Small molecules detected in fasting human serum of male race walkers (negative-mode LC-MS)

Serum was collected from male student race walkers after an overnight fast, before a morning exercise session. Metabolites were extracted with methanol and measured by untargeted reversed-phase LC-MS in negative ionisation mode, which favours acids such as fatty acids, organic acids, bile acids and sulfated conjugates.

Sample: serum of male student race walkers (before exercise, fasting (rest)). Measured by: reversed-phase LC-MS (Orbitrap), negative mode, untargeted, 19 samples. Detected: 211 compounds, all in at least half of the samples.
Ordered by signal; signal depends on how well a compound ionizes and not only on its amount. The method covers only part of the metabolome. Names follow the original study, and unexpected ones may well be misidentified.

| rank | metabolite | seen in |
| --- | --- | --- |
| 1 | Citric acid | 19/19 |
| 2 | Palmitic acid | 19/19 |
| 3 | Oleic acid | 19/19 |
| 4 | Linoleic acid | 19/19 |
| 5 | Stearic acid | 19/19 |
| 6 | LPA 16:0 | 19/19 |
| 7 | Lactic acid | 19/19 |
| 8 | 1,5-Anhydrosorbitol | 19/19 |
| 9 | LPA 18:2 | 19/19 |
| 10 | Valine | 19/19 |
| 11 | Threonic acid | 19/19 |
| 12 | LPA 18:1 | 19/19 |
| 13 | Glycochenodeoxycholic acid | 19/19 |
| 14 | cis-Aconitic acid | 19/19 |
| 15 | Cholesterol sulfate | 19/19 |
| 16 | Arachidonic acid | 19/19 |
| 17 | Androsterone sulfate | 19/19 |
| 18 | Glucose or myo-Inositol | 19/19 |
| 19 | 3-Methyl-2-oxovaleric acid | 19/19 |
| 20 | 3-Carboxy-4-methyl-5-pentyl-2-furanpropanoic acid | 19/19 |
| 21 | C-Mannosyl alanine | 19/19 |
| 22 | Gluconic acid | 19/19 |
| 23 | alpha-Linolenic acid | 19/19 |
| 24 | 3-Hydroxyhexadecanoic acid | 19/19 |
| 25 | Androstenediol disulfate | 19/19 |
| 26 | Ribonic acid or Xylonic acid | 19/19 |
| 27 | C-Mannosyl glutamine | 19/19 |
| 28 | Malic acid | 19/19 |
| 29 | 3-Hydroxy-3-methylglutaric acid | 19/19 |
| 30 | 2-Hydroxybutyric acid or 3-Hydroxybutyric acid | 19/19 |
| 31 | Ascorbic acid | 19/19 |
| 32 | 2-Hydroxyglutaric acid | 19/19 |
| 33 | LPA 20:4 | 19/19 |
| 34 | C-Mannosyl threonine | 19/19 |
| 35 | 4-Hydroxyproline | 19/19 |
| 36 | Sulfate | 19/19 |
| 37 | Pyruvic acid | 19/19 |
| 38 | C-Mannosyl valine | 19/19 |
| 39 | Glycodeoxycholic acid | 19/19 |
| 40 | C-Mannosyl glycine | 19/19 |
| 41 | FA 20:3 | 19/19 |
| 42 | Ascorbic acid 2-sulfate | 19/19 |
| 43 | Deoxycholic acid | 19/19 |
| 44 | Sulfolithocholylglycine | 19/19 |
| 45 | Glycocholic acid | 19/19 |
| 46 | C-Mannosyl leucine | 19/19 |
| 47 | FA 20:2 | 19/19 |
| 48 | 2-Hydroxystearic acid | 19/19 |
| 49 | Chenodeoxycholic acid | 19/19 |
| 50 | LPI 20:4 | 19/19 |
| 51 | N-Acetylaspartic acid | 19/19 |
| 52 | C-Mannosyl serine | 19/19 |
| 53 | 2-Methylcitric acid | 19/19 |
| 54 | 4-Methylcatechol sulfate | 19/19 |
| 55 | FA 20:1 | 19/19 |
| 56 | 7alpha-Hydroxy-3-oxo-4-cholestenoic acid | 19/19 |
| 57 | Uridine | 19/19 |
| 58 | N-Acetylthreonine or Aminoadipic acid | 19/19 |
| 59 | Ribose | 19/19 |
| 60 | 3-Methylglutaconic acid | 19/19 |
| 61 | Arachidic acid | 19/19 |
| 62 | 2-Oxoglutaric acid | 19/19 |
| 63 | 3,4-Dihydroxybutyric acid | 19/19 |
| 64 | Heptadecanoic acid | 19/19 |
| 65 | Docosapentaenoic acid | 19/19 |
| 66 | LPI 18:2 | 19/19 |
| 67 | 3beta-Hydroxy-5-cholestenoic acid | 19/19 |
| 68 | Glutaric acid or Methylsuccinic acid | 19/19 |
| 69 | Taurochenodeoxycholic acid | 19/19 |
| 70 | Pentadecanoic acid | 19/19 |
| 71 | Acetylglycine | 19/19 |
| 72 | Methylhexadecanoic acid | 19/19 |
| 73 | LPI 18:0 | 19/19 |
| 74 | 3-Methyl-2-oxobutanoic acid | 19/19 |
| 75 | Glucuronic acid | 19/19 |
| 76 | Glycochenodeoxycholic acid 3-sulfate | 19/19 |
| 77 | FA 17:1 | 19/19 |
| 78 | Imidazolelactic acid | 19/19 |
| 79 | Tricosanoic acid | 19/19 |
| 80 | Pregnenolone sulfate | 19/19 |
| 81 | Cysteinylglycine disulfide | 19/19 |
| 82 | Succinic acid | 19/19 |
| 83 | Hexadecanedioic acid | 19/19 |
| 84 | Acesulfame | 19/19 |
| 85 | Eicosapentaenoic acid | 19/19 |
| 86 | Gluconolactone | 19/19 |
| 87 | Glycodeoxycholic acid 3-sulfate | 19/19 |
| 88 | Nervonic acid | 19/19 |
| 89 | 3-Hydroxystearic acid | 19/19 |
| 90 | Paraxanthine | 19/19 |
| 91 | 3-Hydroxyhexanoic acid | 19/19 |
| 92 | N-Palmitoyl serine | 19/19 |
| 93 | Methylmyristic acid | 19/19 |
| 94 | N-Acetylglucosamine sulfate | 19/19 |
| 95 | N-Acetyltaurine | 19/19 |
| 96 | 6-Oxopiperidine-2-carboxylic acid | 19/19 |
| 97 | LPI 18:1 | 19/19 |
| 98 | gamma-CEHC | 19/19 |
| 99 | Behenic acid | 19/19 |
| 100 | Bilirubin | 19/19 |
| 101 | Hyodeoxycholic acid | 19/19 |
| 102 | 3-Hydroxydecanoic acid | 19/19 |
| 103 | FA 19:1 | 19/19 |
| 104 | Azelaic acid | 19/19 |
| 105 | Formiminoglutamic acid | 19/19 |
| 106 | Fumaric acid | 19/19 |
| 107 | Glycohyocholic acid | 19/19 |
| 108 | Ursodeoxycholic acid | 19/19 |
| 109 | Pregnenolone disulfate | 19/19 |
| 110 | 3-Epideoxycholic acid | 19/19 |
| 111 | Pyrogallol-1-O-sulfate | 19/19 |
| 112 | Taurodeoxycholic acid | 19/19 |
| 113 | N5-Acetylornithine | 19/19 |
| 114 | 2'-O-Methyluridine | 19/19 |
| 115 | 5-Methyluridine | 19/19 |
| 116 | N-Oleoyl serine | 19/19 |
| 117 | Erucic acid | 19/19 |
| 118 | Testosterone sulfate | 19/19 |
| 119 | FA 10:1 | 19/19 |
| 120 | Tetradecanedioic acid | 19/19 |
| 121 | Suberic acid | 19/19 |
| 122 | 3-Hydroxymyristic acid | 19/19 |
| 123 | LPI 20:3 | 19/19 |
| 124 | Pregnanediol monosulfate | 19/19 |
| 125 | Iodide | 19/19 |
| 126 | Indole-3-pyruvic acid | 19/19 |
| 127 | Methoxycatechol sulfate | 19/19 |
| 128 | Octadecanedioic acid | 19/19 |
| 129 | Aspirin | 19/19 |
| 130 | Dodecanedioic acid | 19/19 |
| 131 | Glycoursodeoxycholic acid 3-sulfate | 19/19 |
| 132 | Valeric acid | 19/19 |
| 133 | Taurocholic acid | 19/19 |
| 134 | Bromide | 19/19 |
| 135 | 2-Hydroxydodecanoic acid | 19/19 |
| 136 | 2-Hydroxymyristic acid | 19/19 |
| 137 | LPI 16:0 | 19/19 |
| 138 | C-Mannosyl asparagine | 19/19 |
| 139 | Dihydrouridine | 19/19 |
| 140 | Palmitoleic acid | 19/19 |
| 141 | Pregnanediol glucuronide | 19/19 |
| 142 | Pregnanediol sulfate | 19/19 |
| 143 | gamma-Glutamylglycine | 19/19 |
| 144 | O-Sulfotyrosine | 19/19 |
| 145 | Glycoursodeoxycholic acid | 19/19 |
| 146 | Mannitol or Sorbitol | 19/19 |
| 147 | Hyocholic acid | 19/19 |
| 148 | FA 22:2 | 19/19 |
| 149 | 5-HETE | 19/19 |
| 150 | Bromotryptophan | 19/19 |
| 151 | Oxalic acid | 19/19 |
| 152 | 12,13-DHOME | 19/19 |
| 153 | 3-Hydroxydodecanoic acid | 19/19 |
| 154 | 3-Hydroxyoctanoic acid | 19/19 |
| 155 | Cysteine-S-sulfate | 19/19 |
| 156 | Methyldodecanoic acid | 19/19 |
| 157 | Oleoylethanolamide | 19/19 |
| 158 | Androsterone glucuronide | 19/19 |
| 159 | FA 12:1 | 19/19 |
| 160 | Ethyl beta-D-glucopyranoside | 19/19 |
| 161 | Glycerol | 19/19 |
| 162 | FA 24:6 | 19/19 |
| 163 | Methylpyrogallol sulfate | 19/19 |
| 164 | 15-HETE | 19/19 |
| 165 | FA 16:2 | 19/19 |
| 166 | Allantoin | 19/19 |
| 167 | Phe-Leu | 19/19 |
| 168 | 11-HETE | 19/19 |
| 169 | Methyl glucoside | 19/19 |
| 170 | 3-Oxotetradecanoic acid | 19/19 |
| 171 | N-Formylmethionine | 19/19 |
| 172 | Hydroxyhexadecanoic acid | 19/19 |
| 173 | Myristoleic acid | 19/19 |
| 174 | Enterolactone sulfate | 19/19 |
| 175 | 3beta-Hydroxy-5-cholenoic acid | 19/19 |
| 176 | 16-Hydroxyhexadecanoic acid | 19/19 |
| 177 | Isoursodeoxycholic acid | 19/19 |
| 178 | Corticosterone | 19/19 |
| 179 | 5-Hydroxyhexadecanoic acid | 19/19 |
| 180 | Leu-Glu | 19/19 |
| 181 | Eicosanedioic acid | 19/19 |
| 182 | 3-Hydroxyhippuric acid | 19/19 |
| 183 | 1,7-Dimethyluric acid | 19/19 |
| 184 | FA 16:1;DC | 19/19 |
| 185 | p-Cresol glucuronide | 19/19 |
| 186 | Phosphate | 19/19 |
| 187 | 3-Hydroxypyridine sulfate | 19/19 |
| 188 | Taurolithocholic acid 3-sulfate | 19/19 |
| 189 | Bile acids | 19/19 |
| 190 | Valerylglycine | 19/19 |
| 191 | 9-HODE | 19/19 |
| 192 | 12-Hydroxystearic acid | 19/19 |
| 193 | Octadecenedioic acid | 19/19 |
| 194 | Cystine | 19/19 |
| 195 | Dehydroepiandrosterone sulfate | 19/19 |
| 196 | Stearidonic acid | 19/19 |
| 197 | 2-Hydroxyisovaleric acid or 3-Hydroxyisovaleric acid | 19/19 |
| 198 | Docosahexaenoic acid | 19/19 |
| 199 | 9,10-DHOME | 19/19 |
| 200 | Hexanoylglycine | 19/19 |
| 201 | Daidzein | 19/19 |
| 202 | Phenyllactic acid | 19/19 |
| 203 | Benzeneacetamide-4-O-sulfate | 19/19 |
| 204 | Pyrogallol-2-O-sulphate | 19/19 |
| 205 | 4-Vinylphenol sulfate | 19/19 |
| 206 | Desaminotyrosine | 19/19 |
| 207 | N-Acetylaminooctanoic acid | 19/19 |
| 208 | 12-HETE | 19/19 |
| 209 | Capryloylglycine | 19/19 |
| 210 | 14-Hydroxymyristic acid | 19/19 |
| 211 | Dihydronaringenin-O-sulfate | 12/19 |

Citrate, the common long-chain free fatty acids (palmitic, oleic, linoleic and stearic acid) and lactate give the strongest signals, along with lysophosphatidic acids. Many conjugated bile acids, steroid sulfates and C-mannosylated amino acids are also detected. Some rows, such as acesulfame and aspirin, come from diet or medication rather than from endogenous metabolism.